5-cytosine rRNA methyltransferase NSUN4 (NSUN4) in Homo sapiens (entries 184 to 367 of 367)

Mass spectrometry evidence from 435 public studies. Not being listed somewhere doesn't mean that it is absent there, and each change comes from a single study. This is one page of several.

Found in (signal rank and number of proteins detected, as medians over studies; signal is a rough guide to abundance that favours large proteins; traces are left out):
- HMy2.C1R cells  no. 4200 of 7700 (1 study)
- U-87 MG cells  no. 4100 of 7400 (1 study)
- jejunal enteroids  no. 3900 of 6700 (1 study)
- OV81.2 cells  no. 4100 of 7200 (1 study)
- EA.hy926 cells  no. 4300 of 7900 (2 studies, 4200 to 4300)
- kidney  no. 3900 of 6400 (1 study)
- anterior lens capsule  no. 3600 of 5500 (1 study)
- peripheral blood leukemia cells  no. 3700 of 5800 (1 study)
- PANC-1 cells  no. 4300 of 7800 (3 studies, 4100 to 4500)
- A549 cells (Homo sapiens with Influenza A virus)  no. 4500 of 8800 (2 studies, 4300 to 4800)
- HUVEC-CS cells  no. 3700 of 5900 (1 study)
- bladder cancer cell lines  no. 3400 of 4900 (1 study)
- induced pluripotent stem cells  no. 4300 of 7800 (11 studies, middle half 3500 to 4600)
- MDA-MB-231 cells  no. 4300 of 7700 (7 studies, 2800 to 6300)
- TEX cells  no. 4000 of 6800 (1 study)
- brain endothelial cells  no. 4500 of 8500 (1 study)
- BT-474 cells  no. 4400 of 8000 (2 studies, 3700 to 5000)
- A431 cells  no. 4400 of 8000 (2 studies)
- cervical squamous cell carcinoma cells  no. 3900 of 6300 (1 study)
- Ewing sarcoma cells  no. 4200 of 7300 (1 study)
- induced neurons  no. 4600 of 8700 (2 studies, 4200 to 5000)
- A549-hACE2 cells  no. 4000 of 6700 (1 study)
- colon goblet cells  no. 4100 of 6800 (1 study)
- RS4;11 cells  no. 3800 of 5800 (1 study)
- OCI-Ly1 cells  no. 4400 of 7900 (1 study)
- iPSC-derived endothelial cells  no. 4100 of 6700 (1 study)
- pericytes  no. 4000 of 6500 (1 study)
- A549-hACE2 cells (Homo sapiens with Severe acute respiratory syndrome coronavirus 2)  no. 4100 of 6700 (1 study)
- pancreatic neuroendocrine neoplasm  no. 4200 of 7000 (1 study)
- THP-1 macrophages (Homo sapiens with Vaccinia virus)  no. 4300 of 7200 (1 study)
- mesenchymal stem cells  no. 4200 of 7200 (2 studies, 3300 to 5200)
- MOLM-13 cells  no. 3800 of 5800 (3 studies, 1600 to 4400)
- DLD-1 cells  no. 4800 of 8900 (3 studies, 3200 to 5300)
- pluripotent stem cells  no. 3800 of 5600 (1 study)
- lung endothelial cells  no. 4600 of 8500 (1 study)
- OCI-AML5 cells  no. 3900 of 5900 (1 study)
- kidney endothelial cells  no. 4600 of 8500 (1 study)
- SK-BR-3 cells  no. 3800 of 5600 (1 study)
- OCI-AML2 cells  no. 3900 of 6100 (1 study)
- luminal progenitor cells  no. 3900 of 5800 (1 study)
- JeKo-1 cells  no. 3800 of 5500 (1 study)
- valve interstitial cells  no. 4400 of 7600 (1 study)
- colorectal tumor  no. 5100 of 10000 (1 study)
- differentiated neural progenitor cells  no. 3900 of 5900 (1 study)
- CD34+ hematopoietic stem/progenitor cells  no. 4300 of 7000 (1 study)
- cultured cancer cells  no. 4700 of 8300 (1 study)
- MV4-11 cells  no. 4300 of 7000 (4 studies, 3700 to 5000)
- KG-1a cells  no. 4000 of 6000 (1 study)
- ML-2 cells  no. 3900 of 5800 (1 study)
- PC-3 cells  no. 4500 of 7600 (3 studies, 2300 to 4800)
- SK-N-BE(2) cells  no. 4200 of 6600 (2 studies, 3300 to 5100)
- KG-1 cells  no. 4000 of 6000 (1 study)
- SKM-1 cells  no. 4000 of 6000 (1 study)
- T-REx-293 cells  no. 4900 of 8900 (1 study)
- ovarian tumor  no. 4700 of 8100 (2 studies, 4500 to 5000)
- Calu-3 cells (Homo sapiens with Severe acute respiratory syndrome coronavirus 2)  no. 4500 of 7400 (3 studies, 3800 to 5200)
- cardiac endothelial cells  no. 4800 of 8400 (1 study)
- skin organoid epidermis  no. 4400 of 7100 (1 study)
- PL-21 cells  no. 4000 of 5700 (1 study)
- retinal pigment epithelium  no. 4400 of 7100 (1 study)
- embryonic stem cells  no. 4700 of 8100 (4 studies, 4300 to 6200)
- NB4 cells  no. 4100 of 6000 (1 study)
- melanoma  no. 4600 of 7400 (2 studies, 3900 to 5200)
- SNU-C5 cells (Homo sapiens with Escherichia coli)  no. 5100 of 9100 (1 study)
- RC-K8 cells  no. 4700 of 7800 (1 study)
- NCI-H929 cells  no. 4900 of 8500 (1 study)
- A-498 cells  no. 4600 of 7400 (1 study)
- HUVEC  no. 4900 of 8500 (3 studies, 4300 to 5600)
- MCF7 and T47D cells  no. 4600 of 7400 (1 study)
- breast  no. 4400 of 6600 (2 studies, 3900 to 4800)
- SNU-C5 cells  no. 4800 of 8000 (1 study)
- glioma stem cells  no. 5000 of 8500 (2 studies, 4500 to 5500)
- liver endothelial cells  no. 5000 of 8400 (1 study)
- iPSC-derived retinal pigment epithelium  no. 4700 of 7600 (1 study)
- Ishikawa cells  no. 4500 of 6800 (1 study)
- blood outgrowth endothelial cells  no. 5000 of 8300 (1 study)
- colorectal cancer organoids  no. 4300 of 6300 (2 studies, 4300 to 4400)
- choroid plexus organoids  no. 4400 of 6300 (1 study)
- RCC4 cells  no. 4400 of 6300 (1 study)
- kidney tubulointerstitium  no. 4500 of 6800 (1 study)
- MFM223 and MDA-MB-231 cells  no. 4600 of 6900 (1 study)
- NCI-H2030 cells  no. 4400 of 6200 (1 study)
- brain microvascular endothelial cells  no. 4500 of 6500 (2 studies, 3700 to 5300)
- iPSC-derived neural cells  no. 5100 of 8300 (1 study)
- urothelial cells  no. 4900 of 7500 (1 study)
- Caco-2 cells (Homo sapiens with Severe acute respiratory syndrome coronavirus 2)  no. 4800 of 7400 (1 study)
- WM239A cells  no. 4800 of 7200 (1 study)
- organotypic epidermis  no. 4700 of 6700 (1 study)
- pancreatic islets  no. 4800 of 6900 (1 study)
- cholangiocytes  no. 5000 of 7500 (1 study)
- trophectoderm-like cells  no. 5400 of 8600 (1 study)
- MAST109 cells  no. 5400 of 8700 (1 study)
- urothelial cells (Homo sapiens with BK polyomavirus)  no. 5000 of 7500 (1 study)
- T-ALL cells  no. 5100 of 7500 (1 study)
- KBM-7 cells  no. 5100 of 7500 (1 study)
- articular chondrocytes  no. 5000 of 7200 (1 study)
- D283 Med cells  no. 5900 of 9600 (1 study)
- COR-L24 cells  no. 5600 of 8500 (1 study)
- MD55A3 cells  no. 5300 of 7700 (1 study)
- lentoid bodies  no. 6000 of 8700 (1 study)
- glioblastoma cells  no. 6000 of 8700 (2 studies, 4900 to 7100)
- lung  no. 6400 of 9800 (2 studies, 5700 to 7200)

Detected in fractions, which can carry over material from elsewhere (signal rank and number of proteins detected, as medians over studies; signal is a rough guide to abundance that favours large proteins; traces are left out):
- glioblastoma cells, mitochondria-associated membranes  no. 280 of 7500 (1 study)
- K562 cells, mitochondria soluble fraction  no. 640 of 2200 (1 study)
- K562 cells, mitochondria  no. 830 of 3100 (1 study)
- HEK293 cells, mitochondria  no. 1200 of 6900 (3 studies, 860 to 1300)

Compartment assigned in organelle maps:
- mitochondrion  U2OS cells, Flp-In 293 cells, MRC-5 cells, fibroblasts, liver, HEK293 cells, SGBS adipocytes, THP-1 cells, A549 cells

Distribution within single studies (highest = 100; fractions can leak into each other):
- HCC2157 cells 100, MDA-MB-453 cells 84, SUM185PE cells 66, MDA-MB-468 cells 65, down to MDA-MB-231 cells 52
- HL-60 cells 100, SET-2 cells 88, SD-1 cells 81, Kasumi-1 cells 66, down to UT-7 cells 26
- A375 cells 100, SK-MEL-3 cells 88, SH-4 cells 73, G-361 cells 59, down to SK-MEL-1 cells 17
- KYSE-270 cells 100, TT cells 94, SU.86.86 cells 70, COR-L24 cells 30
- HepG2 cells 100, HuH-1 cells 75, HuH-6 cells 73, PLC/PRF/5 cells 49, down to SNU-387 cells 26
- K562 cells 100, SK-MEL-2 cells 91, MCF7 cells 71, Jurkat cells 64, down to NCI-H2030 cells 27
- HepG2 cells 100, HuH-1 cells 75, Huh-6 cells 73, PH5CH-LTm cells 49, down to SNU-387 cells 25
- KURAMOCHI cells 100, OVSAHO cells 78, SK-OV-3 cells 69, CaOV3 cells 68, down to A2780 cells 34
- fractions of MDA-MB-231 cells: motile vesicles 100, blebbisomes 59, large extracellular vesicles 32, small extracellular vesicles 3

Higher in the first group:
- EBV infection (7 days) vs uninfected [primary B cells isolated from human peripheral blood and cultured]: 1.4× (n=3)
- EBV infection (14 days) vs uninfected [primary B cells isolated from human peripheral blood and cultured]: 1.5× (n=3)
- EBV infection (28 days) vs uninfected [primary B cells isolated from human peripheral blood and cultured]: 1.6× (n=3)
- rosiglitazone vs solvent control [adipocytes differentiated in culture from stromal vascular fraction cells of human subcutaneous adipose tissue]: 3.2× (n=7)
- doxycycline-induced EWSR1-FLI1 knockdown vs untreated [human EW-1 Ewing sarcoma cells with doxycycline-inducible EWSR1-FLI1 shRNA]: 1.7× (n=3)
- invasive carcinoma vs FOXJ1-negative epithelium [laser-microdissected epithelial cells from human fallopian tube lesions and high-grade serous carcinoma]: 1.6× (n=6)
- TGFB1 (10 ng/mL, 48 h) vs untreated [human HCCLM3 hepatocellular carcinoma cells]: 1.6× (n=3)
- iPSC 201B7 vs parental dermal fibroblasts [human induced pluripotent stem cells 201B7 vs human dermal fibroblasts HDF1388 in culture]: 1.9× (n=3)
- day 17 of differentiation vs day 0 [human induced pluripotent stem cells differentiated into keratinocytes in culture]: 1.8× (n=5)
- day 7 of neuronal differentiation vs undifferentiated iPSCs [human KOLF2.1J iPSCs differentiated into neurons in culture]: 1.8× (n=5)
- day 13 of differentiation vs day 0 iPSCs [human Ff-I01 iPSCs differentiated into hepatocyte-like cells in 2D culture]: 1.6× (n=3)
- day 17 of differentiation vs day 0 iPSCs [human Ff-I01 iPSCs differentiated into hepatocyte-like cells in 2D culture]: 3.1× (n=2)
- day 21 of differentiation vs day 0 iPSCs [human Ff-I01 iPSCs differentiated into hepatocyte-like cells in 2D culture]: 2.1× (n=3)
- LNCaP prostate cancer cells vs benign RWPE-1 cells, both in MEM [human LNCaP prostate cancer cells vs human RWPE-1 benign prostate epithelial cells]: 1.7× (n=3)
- 3T3-L1A-derived extracellular vesicles (2 µg/ml, 48 h) vs untreated [human MCF-7 breast cancer cells]: 2.1× (n=9)
- palbociclib (7 days) vs DMSO, in serum-containing medium [human MDA-MB-231 breast cancer cells]: 1.4× (n=2)
- palbociclib (7 days) vs DMSO, serum-free medium for the last 24 h [human MDA-MB-231 breast cancer cells]: 1.3× (n=3)
- doxycycline-induced EWSR1-FLI1 knockdown vs untreated [human MHH-ES-1 Ewing sarcoma cells with doxycycline-inducible EWSR1-FLI1 shRNA]: 2× (n=3)
- ONECUT2 induction with doxycycline vs uninduced [human NCI-H510 small cell lung cancer cells with doxycycline-inducible ONECUT2]: 2.2× (n=4)
- day 59 duct-like organoids vs day 13 pancreatic progenitors [pancreatic cells differentiated in vitro from human embryonic stem cell line HUES8]: 1.5× (n=3)
- ZNF217 knockout vs wild type [human RC-K8 lymphoma cell clones]: 1.6× (n=4)
- retinoic acid in 10% FBS for 6 days vs undifferentiated [human SH-SY5Y neuroblastoma cells]: 1.7× (n=3)
- SW620 vs SW480 cells [human SW620 colorectal adenocarcinoma cells vs human SW480 colorectal adenocarcinoma cells]: 1.5× (n=3)
- 100 mM ethanol for 48 h vs untreated [human VL-17A cells (HepG2 derivative overexpressing alcohol dehydrogenase and CYP2E1)]: 1.6× (n=5)

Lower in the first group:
- ITM2B knockdown vs control [migrasomes purified from human 786-O renal carcinoma cells]: 1.6× (n=3)
- LPS (24 h) vs untreated [differentiated polarized monolayers of human ARPE-19 cells]: 1.6× (n=3)
- orthochromatic stage vs polychromatophilic stage [FACS-sorted erythroid cells from in vitro differentiation of human CD34+ hematopoietic stem and progenitor cells]: 1.6× (n=4)
- 5 µM FRB44 vs untreated [patient-derived GNS166 glioma stem cells cultured as adherent neural stem cell cultures]: 1.7× (n=4)
- 5 µM FRB56 vs untreated [patient-derived GNS166 glioma stem cells cultured as adherent neural stem cell cultures]: 1.7× (n=4)
- chronic heat stress 39 °C for 4 days vs 37 °C, wild type [human HEK293T cells]: 1.6× (n=3)
- chronic heat stress 39 °C for 4 days vs 37 °C, Hsp90α knockout [human HEK293T cells]: 1.5× (n=3)
- elesclomol with CuCl2 vs vehicle (DMSO) [human HT-1080 fibrosarcoma cells]: 1.8× (n=3)
- PSTK knockout vs wild type [human HT-1080 cells]: 1.7× (n=5)
- hydrogen peroxide (2 h, lysed 24 h later) vs untreated [proliferative early-passage human IMR90 lung fibroblasts]: 1.7× (n=3)
- day 10 vs day 0 of neuronal differentiation [H9 human embryonic stem cells differentiating into induced neurons by NGN2 induction]: 1.4× (n=2)
- day 12 vs day 0 of neuronal differentiation [H9 human embryonic stem cells differentiating into induced neurons by NGN2 induction]: 1.7× (n=2)
- passage 0 vs day 17 of differentiation [human induced pluripotent stem cells differentiated into keratinocytes in culture]: 1.7× (n=5)
- BCL2 inhibitor (72 h) vs DMSO [human high-grade serous ovarian cancer cells]: 1.7× (n=3)
- interleukin-6 plus diclofenac vs interleukin-6 alone (6 h) [primary human hepatocytes in culture]: 1.5× (n=3)
- day 8 vs day 0 of neuronal induction, 2D culture [human ReNcell neural stem cells differentiated into neurons]: 1.8× (n=2)
- day 18 vs day 0 of neuronal induction, 2D culture [human ReNcell neural stem cells differentiated into neurons]: 1.4× (n=2)
- day 8 vs day 0 of neuronal induction, 3D culture [human ReNcell neural stem cells differentiated into neurons]: 1.6× (n=2)
- day 18 vs day 0 of neuronal induction, 3D culture [human ReNcell neural stem cells differentiated into neurons]: 1.6× (n=2)
- palbociclib 6 days vs 2 days [human RPE1 cells arrested in G1 with palbociclib]: 1.3× (n=3)
- 10 µM TBBPA vs DMSO (8 days) [in vitro differentiated human SGBS adipocytes]: 3.2× (n=4)
- EL133 vs DMSO [human U2OS cells]: 1.7× (n=4)

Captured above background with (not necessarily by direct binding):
- p62 pull-down vs IgG control, untreated cells [anti-p62 immunoprecipitates from human A549 cells vs IgG control immunoprecipitates from human A549 cells]: quantified only in p62 IP untreated (n=4)
- unmodified AMANZI A RNA pull-down vs sense control RNA pull-down [RNA pull-downs from nuclear extract of human cultured cells]: 2.2× (n=3)
- APEX2-CFTR WT pull-down vs non-transfected cells [streptavidin pull-downs of biotinylated proteins from human HEK293 cells]: quantified only in APEX2-CFTR WT (n=3)
- MTS-APEX2 labelling pull-down vs negative control [streptavidin pull-downs of biotin-labelled proteins from human HEK293 cells expressing mitochondrial matrix-targeted APEX2]: 9.9× (n=3)
- CPOX-HA pull-down vs mock [anti-HA pull-downs from human HEK293 cells]: quantified only in CPOX-HA (n=4)
- anti-SSBP1 antibody vs control IgG [antibody-guided proximity-labeling pull-downs from human HEK293T cells]: 5.2× (n=3)
- anti-TOMM20 antibody vs control IgG [antibody-guided proximity-labeling pull-downs from human HEK293T cells]: 4.8× (n=3)
- GTPBP5::FLAG pull-down vs control HEK293T FLAG pull-down [anti-FLAG pull-downs from mitochondria of human HEK293T Flp-In T-REx cells]: quantified only in GTPBP5::FLAG bait (n=2)
- H1.2 pull-down vs empty beads [Strep-Tactin pull-downs from human HEK293T cell lysate]: quantified only in H1.2 (n=3)
- Af1521 beads vs empty beads, with wild-type PARP14 expressed [Af1521 macrodomain pull-downs from human HEK293T cells expressing YFP-PARP14 vs empty control-bead pull-downs from human HEK293T cells expressing YFP-PARP14]: quantified only in WT Af1521 (n=5, technical repeats)
- Af1521 beads vs empty beads, with macrodomain 1 mutant PARP14 expressed [Af1521 macrodomain pull-downs from human HEK293T cells expressing YFP-PARP14 vs empty control-bead pull-downs from human HEK293T cells expressing YFP-PARP14]: quantified only in MD1 Af1521 (n=5, technical repeats)
- Flag-p62 pull-down vs empty vector pull-down [anti-Flag pull-downs from human HEK293T cells]: quantified only in Flag-p62 (n=3)
- GFP-GABARAPL2 pull-down vs GFP-3xFLAG alone [anti-GFP pull-downs from human MCF-7 cells expressing doxycycline-induced GFP-tagged proteins]: quantified only in GABARAPL2 (n=4)
- poly(I:C) vs poly(C) [nucleic acid affinity pull-downs from lysates of human THP-1 cells]: 9.9× (n=4)

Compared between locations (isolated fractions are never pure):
- membrane/organelle fraction vs cytosol, resting cells [Homo sapiens CD4+ T cells]: 2.6× higher (n=3)
- HepG2 cells vs PH5CH hepatocytes [Homo sapiens]: 2.2× higher (n=3)
- KURAMOCHI vs NIHOVCAR3 cells [Homo sapiens]: 1.5× higher (n=6)
- MoVes vs small EVs [extracellular vesicles from human MDA-MB-231 breast cancer cells]: 41× higher (n=3)
- RKO cells vs iPSCs [Homo sapiens]: 1.6× higher (n=3)

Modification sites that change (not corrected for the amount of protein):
- S206 phosphorylation (Q96CB9): z-VAD-FMK added to carfilzomib vs carfilzomib alone [human MM.1S multiple myeloma cells]: 1.7× lower (n=3)
- S206 phosphorylation (Q96CB9): DYRK1A(WT)-SFB overexpression vs parental [human RPE-1 retinal pigment epithelial cells]: 1.5× higher (n=4)
- S206 phosphorylation (Q96CB9): kinase-dead DYRK1A(K188R)-SFB vs wild-type DYRK1A-SFB overexpression [human RPE-1 retinal pigment epithelial cells]: 1.7× lower (n=4)